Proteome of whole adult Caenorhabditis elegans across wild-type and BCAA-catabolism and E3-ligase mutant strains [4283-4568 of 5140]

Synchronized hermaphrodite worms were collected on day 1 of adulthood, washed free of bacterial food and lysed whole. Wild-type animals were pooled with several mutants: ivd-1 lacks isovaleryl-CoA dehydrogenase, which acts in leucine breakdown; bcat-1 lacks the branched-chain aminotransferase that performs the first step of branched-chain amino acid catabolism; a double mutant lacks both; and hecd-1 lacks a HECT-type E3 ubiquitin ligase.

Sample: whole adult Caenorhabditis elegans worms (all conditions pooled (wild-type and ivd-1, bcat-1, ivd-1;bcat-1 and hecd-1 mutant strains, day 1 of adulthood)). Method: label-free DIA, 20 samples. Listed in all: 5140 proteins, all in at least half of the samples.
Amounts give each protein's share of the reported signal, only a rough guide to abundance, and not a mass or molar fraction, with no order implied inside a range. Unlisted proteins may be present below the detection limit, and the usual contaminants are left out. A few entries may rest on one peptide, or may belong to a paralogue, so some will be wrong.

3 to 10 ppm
• abi-1 ABl Interactor homolog
• acl-3 ACyLtransferase-like
• acl-9 ACyLtransferase-like
• acn-1 Inactive angiotensin-converting enzyme-related protein
• acp-5 ACid Phosphatase family
• adpr-1 ADiPose (Drosophila obesity gene) Related
• algn-1 Asparagine Linked Glycosylation (ALG) homolog, Nematode
• algn-14 Asparagine Linked Glycosylation (ALG) homolog, Nematode
• alkb-8 ALKylated DNA repair protein AlkB homolog
• anmt-2 Amine N-MethylTransferase
• aps-3 AdaPtin, Small chain (Clathrin associated complex)
• B0205.13 NADH dehydrogenase [ubiquinone] 1 alpha subcomplex subunit 1
• B0205.8 TFG domain-containing protein
• B0336.13 Transcription initiation factor IIA small chain homolog
• B0564.7 RAP domain-containing protein
• bcmo-2 Beta-Carotene 15,15'-MonoOxygenase
• bmk-1 Kinesin-like protein
• brap-2 BRCA1-associated protein homolog 2
• C01H6.4 Flavin-containing monooxygenase
• C02B10.6 Protein-tyrosine-phosphatase
• C05E7.1 GM2 Activator Protein family member
• C06A1.2 Transcellular chaperone signaling (X)cross tissue
• C06A12.3 GSKIP domain-containing protein
• C06A8.6 U2A'/phosphoprotein 32 family A C-terminal domain-containing protein
• C08A9.10 DUF19 domain-containing protein
• C11H1.9 CRAL-TRIO domain-containing protein
• C13B4.1 DOMON domain-containing protein
• C15F1.1 Uncharacterized protein
• C15H9.4 Transmembrane and coiled-coil domains protein 2
• C16D9.4 Alpha-1,6-mannosyl-glycoprotein 2-beta-N-acetylglucosaminyltransferase
• C17G1.2 Uncharacterized protein
• C18A11.1 Activator of Hsp90 ATPase homolog 1-like protein
• C25A11.2 BTB domain-containing protein
• C25F9.11 PH domain-containing protein
• C27D8.4 NAD-dependent epimerase/dehydratase domain-containing protein
• C27F2.10 PCI domain-containing protein 2 homolog
• C31H1.5 Phospholipase A(2)
• C32H11.4 CUB-like domain-containing protein
• C33H5.8 RNA polymerase II-associated protein 3
• C35D10.17 COX assembly mitochondrial protein 2 homolog
• C38D4.4 HTH OST-type domain-containing protein
• C46A5.6 Uncharacterized protein
• C46C2.5 DUF19 domain-containing protein
• C47E12.2 ADP/ATP translocase
• C47E8.4 Protein FAM50 homolog
• C49A9.6 MATH (Meprin-associated Traf homology) domain containing
• C53D5.5 Gamma-glutamyltranspeptidase 1
• C54E4.5 Inositol oxygenase
• cacn-1 Splicing factor Cactin
• cav-1 Caveolin-1
• cdk-9 Probable cyclin-dependent kinase 9
• cdl-1 Histone RNA hairpin-binding protein
• ced-1 Cell death abnormality protein 1
• ced-6 Cell death protein 6
• CELE_F07A11.4 Ubiquitin carboxyl-terminal hydrolase
• CELE_F08D12.7 T20D4.11-like domain-containing protein
• CELE_F09E10.7 DUF4440 domain-containing protein
• CELE_F14D7.7 DUF148 domain-containing protein
• CELE_F17B5.8 Fuz_longin_1 domain-containing protein
• CELE_F21A3.3 EGF-like domain-containing protein
• CELE_F25H9.6 Flavoprotein domain-containing protein
• CELE_F35F10.19 T20D4.11-like domain-containing protein
• CELE_F35H10.6 Spindle and kinetochore-associated protein 2
• CELE_F36A2.12 Thymosin beta
• CELE_F37C12.1 Splicing factor YJU2
• CELE_F40F4.7 N-terminal methionine N(alpha)-acetyltransferase NatE
• CELE_F41E6.12 DUF19 domain-containing protein
• CELE_F42A10.9 Gamma-glutamylcyclotransferase family protein
• CELE_F43D2.6 Uncharacterized protein
• CELE_F43H9.4 Glycine N-acyltransferase-like protein
• CELE_F44E5.4 Heat shock protein 70
• CELE_F45E1.1 KfrA_N domain-containing protein
• CELE_F45F2.10 ANK_REP_REGION domain-containing protein
• CELE_F46C8.3 US6
• CELE_F49C12.14 DUF19 domain-containing protein
• CELE_F53C11.1 CUB_2 domain-containing protein
• CELE_F53F4.14 Replication stress response regulator SDE2
• CELE_F53H1.4 PHD-type domain-containing protein
• CELE_F54A3.2 TOG domain-containing protein
• CELE_F54E7.9 N-terminal methionine N(alpha)-acetyltransferase NatE
• CELE_F55A11.6 GST C-terminal domain-containing protein
• CELE_F55F3.2 Carboxylic ester hydrolase
• CELE_F55G11.8 CUB-like domain-containing protein
• CELE_F58E6.5 Major sperm protein
• CELE_H35B03.1 START domain-containing protein
• CELE_K01G5.9 TASPase homolog
• CELE_K04F10.7 Protein FAM76A
• CELE_K07C11.4 Carboxylic ester hydrolase
• CELE_K09A9.6 Aspartyl/asparaginy/proline hydroxylase domain-containing protein
• CELE_K10C2.8 DUF19 domain-containing protein
• CELE_M28.10 Flo11 domain-containing protein
• CELE_R03E9.2 Glycosyl hydrolase family 63 C-terminal domain-containing protein
• CELE_R07E5.15 Major sperm protein
• CELE_R10E4.1 BTB domain-containing protein
• CELE_T02B5.3 Carboxylic ester hydrolase
• CELE_T03G11.6 DREV methyltransferase
• CELE_T05E12.6 CUB-like domain-containing protein
• CELE_T06D8.9 Store-operated calcium entry-associated regulatory factor
• CELE_T06E4.9 Intrinsically Disordered Protein, class C
• CELE_T07F10.3 RRM domain-containing protein
• CELE_T07F8.4 ELM2 domain-containing protein
• CELE_T10C6.6 Major facilitator superfamily (MFS) profile domain-containing protein
• CELE_T10H10.2 Sulfhydryl oxidase
• CELE_T12B3.2 Major facilitator superfamily (MFS) profile domain-containing protein
• CELE_T23H2.3 Transcription termination factor 2
• CELE_T24B8.2 Charged multivesicular body protein 7
• CELE_T28A11.16 T20D4.11-like domain-containing protein
• CELE_W04D2.6 RRM domain-containing protein
• CELE_W05F2.6 RRM domain-containing protein
• CELE_Y105E8A.14 E3 ubiquitin-protein ligase
• CELE_Y110A2AR.1 Receptor expression-enhancing protein
• CELE_Y17G7B.17 Myeloid leukemia factor
• CELE_Y26E6A.3 Methyltransferase-like 26
• CELE_Y32F6B.1 Solute carrier organic anion transporter family member
• CELE_Y32H12A.2 THO complex subunit 5
• CELE_Y39A3CL.1 Minor tail protein
• CELE_Y41C4A.9 Digestive organ expansion factor homolog
• CELE_Y43F4B.10 Nucleus
• CELE_Y45G5AM.3 FBA_2 domain-containing protein
• CELE_Y46G5A.14 Uncharacterized protein
• CELE_Y47A7.2 Venom polypeptide
• CELE_Y48G10A.4 INTegrator complex Subunit homolog
• CELE_Y48G10A.6 Secreted protein
• CELE_Y48G1C.8 OTU domain-containing protein
• CELE_Y49G5A.1 BPTI/Kunitz inhibitor domain-containing protein
• CELE_Y4C6B.7 Activin_recp domain-containing protein
• CELE_Y51H7C.7 Nuclear nucleic acid-binding protein C1D
• CELE_Y52B11A.10 MI domain-containing protein
• CELE_Y53G8AR.8 ATP synthase subunit s-like protein
• CELE_Y54G11A.4 Tetratricopeptide repeat protein 38
• CELE_Y62E10A.13 Phosphoserine phosphatase
• CELE_Y71H2AM.20 Serine/threonine-protein phosphatase 2A activator
• CELE_Y71H2B.5 Aminotran_5 domain-containing protein
• CELE_Y73C8B.2 AB hydrolase-1 domain-containing protein
• CELE_Y75B8A.24 1-phosphatidylinositol 4-kinase
• CELE_Y76A2B.5 Methylmalonic aciduria and homocystinuria type D homolog, mitochondrial
• CELE_Y7A9A.1 Gamma-glutamyltranspeptidase 1
• CELE_Y92H12A.4 SOSS complex subunit A homolog
• CELE_ZC443.1 NADP-dependent oxidoreductase domain-containing protein
• CELE_ZC8.6 Phosphatidylinositol 4-kinase type 2
• CELE_ZK1055.6 DUF4139 domain-containing protein
• CELE_ZK1193.2 Uncharacterized protein
• CELE_ZK1193.4 Uncharacterized protein
• CELE_ZK742.4 NADH:flavin oxidoreductase/NADH oxidase N-terminal domain-containing protein
• chaf-2 CHromatin Assembly Factor
• cku-70 Caenorhabditis KU
• cogc-8 Conserved oligomeric Golgi complex subunit 8
• col-49 Cuticle collagen 49
• col-97 COLlagen
• cpsf-1 Probable cleavage and polyadenylation specificity factor subunit 1
• crml-1 CARMIL (Capping, ARp2/3, Myosin I Linker protein) homolog
• crn-5 Exosome complex component RRP46 homolog
• cst-1 Serine/threonine-protein kinase cst-1
• cyk-3 Ubiquitin carboxyl-terminal hydrolase cyk-3
• cyn-16 CYclophyliN
• D2096.6 Uncharacterized protein D2096.6
• dcap-2 m7GpppN-mRNA hydrolase dcap-2
• dcp-66 Transcription factor dcp-66
• dhs-2 DeHydrogenases, Short chain
• dnj-22 DNaJ domain (Prokaryotic heat shock protein)
• dpf-2 Dipeptidyl peptidase family member 2
• dpf-7 Dipeptidyl Peptidase Four (IV) family
• dpy-28 Condensin complex subunit 1
• dpy-5 Cuticle collagen dpy-5
• drap-1 DRAP1 corepressor homolog
• eat-16 Regulator of G-protein signaling 7
• ech-1.1 Enoyl-CoA Hydratase
• egl-8 Phosphoinositide phospholipase C
• evl-14 Cnd1 domain-containing protein
• exoc-8 EXOCyst component
• F37A4.2 Uncharacterized protein F37A4.2
• F44E2.3 Uncharacterized protein F44E2.3
• F46F11.1 Inositol hexakisphosphate and diphosphoinositol-pentakisphosphate kinase
• F54C8.1 Probable 3-hydroxyacyl-CoA dehydrogenase F54C8.1
• far-7 Fatty Acid/Retinol binding protein
• fat-5 Delta(9)-fatty-acid desaturase fat-5
• fbxa-65 F-box A protein
• feh-1 Protein Fe65 homolog
• flp-12 FMRF-Like Peptide
• fmo-3 Flavin-containing monooxygenase
• fmo-4 Flavin-containing monooxygenase
• gba-1 Putative glucosylceramidase 1
• gei-4 GEX Interacting protein
• glt-4 Putative sodium-dependent excitatory amino acid transporter glt-4
• gst-35 Glutathione S-Transferase
• hmgs-1 Hydroxymethylglutaryl-CoA synthase
• hpo-27 Maestro heat-like repeat-containing protein family member 1 homolog
• icp-1 InCenP homolog
• igdb-2 Ig-like and fibronectin type-III domain-containing protein 2
• ina-1 Integrin alpha ina-1
• kbrl-1 NF-kappa-B inhibitor-interacting Ras-like protein
• klc-1 Kinesin Light Chain
• kup-1 Protein kup-1
• lam-3 Laminin subunit alpha lam-3
• let-363 Target of rapamycin homolog
• let-611 DNA-directed RNA polymerase III subunit RPC3
• lin-54 Protein lin-54
• lin-66 GATA-type domain-containing protein
• lin-7 Protein lin-7 homolog
• lpr-3 LiPocalin-Related protein
• mans-1 alpha-1,2-Mannosidase
• mask-1 Ankyrin repeat and KH domain-containing protein mask-1
• mcu-1 Calcium uniporter protein, mitochondrial
• mel-11 cGMP-dependent protein kinase interacting domain-containing protein
• memb-1 Golgi SNAP receptor complex member 2 homolog memb-1
• met-2 Histone-lysine N-methyltransferase met-2
• mig-2 Rac-like GTPase
• mms-19 Yeast MMS related
• mrp-1 ABC-type glutathione-S-conjugate transporter
• mut-16 MUTator
• nas-20 Zinc metalloproteinase nas-20
• ndx-1 Putative nudix hydrolase 1
• nit-1 NITrilase
• nol-9 Polynucleotide 5'-hydroxyl-kinase nol-9
• nuaf-1 Probable complex I intermediate-associated protein 30, mitochondrial
• obr-1 Oxysterol-binding protein
• obr-2 Oxysterol-binding protein
• pad-1 Protein pad-1
• paf-2 Platelet-activating factor acetylhydrolase homolog 2
• pamn-1 Probable peptidyl-glycine alpha-amidating monooxygenase pamn-1
• papl-1 Purple acid phosphatase
• pde-4 Probable 3',5'-cyclic-AMP phosphodiesterase pde-4
• pde-6 Probable 3',5'-cyclic phosphodiesterase pde-6
• pept-2 Peptide transporter family 2
• pfut-1 GDP-fucose protein O-fucosyltransferase 1
• pgp-1 Multidrug resistance protein pgp-1
• phf-10 PHd Finger family
• pho-13 Intestinal acid PHOsphatase
• pld-1 PhosphoLipase D
• pmp-3 Peroxisomal Membrane Protein related
• pot-2 Protection of telomeres homolog 2
• pph-4.2 Serine/threonine-protein phosphatase 4 catalytic subunit 2
• pqn-48 Prion-like-(Q/N-rich)-domain-bearing protein
• prmt-6 PRotein arginine MethylTransferase
• prp-38 Yeast PRP (Splicing factor) related
• prx-5 PeRoXisome assembly factor
• R11F4.1 Probable glycerol kinase
• rle-1 Regulation of longevity by E3 ubiquitin-protein ligase
• rrf-1 RNA-dependent RNA polymerase Family
• sbt-1 Seven B Two (Mammalian 7BT prohormone convertase chaperone) homolog
• sdhd-1 Putative succinate dehydrogenase [ubiquinone] cytochrome b small subunit, mitochondrial
• sdpn-1 SynDaPiN (Synaptic dynamin binding protein) homolog
• sec-5 Exocyst complex component 2
• set-26 Histone-lysine N-methyltransferase set-26
• sid-2 Systemic RNA interference defective protein 2
• sin-3 Paired amphipathic helix protein sin-3
• smg-8 Nonsense-mediated mRNA decay factor SMG8
• sql-1 Suppressor of gpa-3QL dye-filling defect
• sqst-1 SeQueSTosome related
• sur-7 SUppressor of activated let-60 Ras
• swsn-9 SWI/SNF nucleosome remodeling complex component
• syf-2 Pre-mRNA-splicing factor syf-2
• symk-1 SYMpleKin cleavage and polyadenylation factor
• syp-1 Synaptonemal complex protein SYP-1
• T27F6.6 Putative neutral sphingomyelinase
• tag-261 Sjogren's Syndrome Nuclear Autoantigen
• tag-290 BPTI/Kunitz inhibitor domain-containing protein
• tag-322 Uncharacterized protein
• tbc-3 TBC (Tre-2/Bub2/Cdc16) domain family
• TFIIE-beta Transcription initiation factor IIE subunit beta
• tif-1A RNA polymerase I-specific transcription initiation factor tif-1A
• tpa-1 Protein kinase C-like 1
• tps-1 Alpha,alpha-trehalose-phosphate synthase [UDP-forming] 1
• tre-3 Trehalase
• trpp-11 TRansport Protein Particle
• trpp-8 Trafficking protein particle complex subunit 8
• ttbk-2 Tau TuBulin Kinase
• ttc-7 TeTratriCopeptide repeat domain protein related
• ucp-4 UnCoupling Protein (Mitochondrial substrate carrier)
• ugt-21 UDP-glucuronosyltransferase
• ugt-61 UDP-glucuronosyltransferase
• unc-25 Glutamic acid decarboxylase
• unc-51 Serine/threonine-protein kinase unc-51
• usp-39 Ubiquitin Specific Protease
• ver-3 Tyrosine-protein kinase receptor ver-3
• vhl-1 von Hippel-Lindau tumor suppressor homolog
• vps-33.1 Vacuolar protein sorting-associated protein 33A
• vps-45 Related to yeast Vacuolar Protein Sorting factor
• wht-2 WHiTe (Drosophila) related ABC transporter
• wsp-1 WASP (Actin cytoskeleton modulator) homolog
• Y39A1A.21 ATP synthase subunit C lysine N-methyltransferase
• ZK1098.2 Uncharacterized protein ZK1098.2
• ZK512.8 Uncharacterized protein ZK512.8
• ZK632.2 Uncharacterized protein ZK632.2
• ZK632.9 Uncharacterized protein ZK632.9
• ZK856.11 Probable RNA-binding protein EIF1AD